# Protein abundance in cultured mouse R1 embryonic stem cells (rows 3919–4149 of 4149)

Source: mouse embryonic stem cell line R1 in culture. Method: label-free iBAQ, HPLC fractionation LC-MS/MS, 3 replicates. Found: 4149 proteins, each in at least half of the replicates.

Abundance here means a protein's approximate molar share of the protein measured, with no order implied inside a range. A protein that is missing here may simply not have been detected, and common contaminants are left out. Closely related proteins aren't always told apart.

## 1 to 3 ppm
- Mylk
- Tbl1xr1
- Zwilch

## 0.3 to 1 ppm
- Abcf3
- Abr
- Acox3
- Adam19
- Agpat3
- Aldh1l2
- Alkbh1
- Ampd2
- Anapc1
- Anapc2
- Arfgef2
- Ascc3
- Atad2
- Atp11c
- Atp2a3
- B4galnt3
- Bmp2k
- Bod1l
- Camsap1
- Camsap3
- Ccdc6
- Ccdc61
- Ccny
- Cep85
- Cert1
- Champ1
- Clcn7
- Cog4
- Col5a1
- Cpt1c
- Ctc1
- Ctnnal1
- Ctu2
- Cul7
- Cyfip2
- Dbr1
- Dcaf1
- Dcbld2
- Dclk1
- Ddx50
- Dennd6a
- Dglucy
- Dhx8
- Dlg3
- Dnajc16
- Dnmt3b
- Dock7
- Dock9
- Dse
- Dsp
- Dst
- Dyrk1a
- Ecpas
- Ehmt1
- Eif2ak3
- Eloa
- Ephb2
- Espl1
- Exoc5
- Exoc7
- Fam91a1
- Fhod1
- Gatm
- Gdap2
- Get1
- Ggcx
- Gss
- Hbs1l
- Heatr5b
- Hectd1
- Hirip3
- Homer3
- Hook2
- Ints5
- Ipo8
- Itga9
- Itgb3
- Itgb5
- Keap1
- Kif1c
- Kirrel1
- Klhl13
- Kntc1
- Lifr
- Lrch1
- Lrch2
- Mad1l1
- Map1a
- Map2k4
- Map4k3
- Mapk3
- Mapk8
- Mdc1
- Meioc
- Mepce
- Mettl13
- Mgrn1
- Mink1
- Mon2
- Mtmr7
- Myh8
- Myo1d
- Myo9b
- Nf2
- Nfx1
- Notch2
- Notch4
- Nrdc
- Oga
- Otud6a
- P4ha3
- Papss1
- Parg
- Phldb1
- Pip5k1a
- Pola1
- Polr1a
- Ppfia2
- Ppip5k2
- Ppp1r21
- Ppp1r9b
- Ppp4r1
- Prrc2b
- Ptk2
- Ptprg
- Rabep1
- Rfx2
- Ric8a
- Rictor
- Rnf20
- Rnf213
- Rpap1
- Rps6ka3
- Safb2
- Setd3
- Sh3bp4
- Shroom2
- Slain2
- Slc12a6
- Slc38a10
- Smg5
- Smg6
- Smpd1
- Snx17
- Sort1
- Spart
- Stag1
- Steep1
- Ston2
- Taf5
- Taf6
- Taok2
- Tasor
- Tbcd
- Tbk1
- Thoc2
- Timeless
- Tinagl1
- Tnc
- Top3a
- Tp53bp1
- Trappc11
- Trappc12
- Ttc7b
- Ttf2
- Uap1l1
- Uba1y
- Ubr4
- Urb1
- Usp16
- Virma
- Vps13a
- Vps13c
- Wdr11
- Wdr33
- Wnk1
- Wrnip1
- Xpr1
- Zc3h4
- Zmym2
- Zscan10
- Zscan4f

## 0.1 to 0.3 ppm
- Abi2
- Acsl6
- Akt1
- Ank3
- Bltp2
- Cdk17
- Dgkz
- Dock11
- Ehhadh
- Fbxw8
- Gcc2
- Gprasp1
- Herc2
- Inpp5d
- Inppl1
- Kdm3a
- Kif13a
- Lrba
- Lyn
- Med23
- Nek9
- Neurl4
- Nipbl
- Pappa
- Phip
- Ppfia3
- Sh3d19
- Sipa1l1
- Smc6
- Strbp
- Syk
- Syne1
- Tanc1
- Usp24
- Usp47
- Xpo4
- Zmym3

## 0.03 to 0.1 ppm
- Anapc5
- Cep170
- Ctps2
- Obsl1
- Parp14
- Ttn
- Ubr5

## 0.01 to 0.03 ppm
- Mga
- Vps51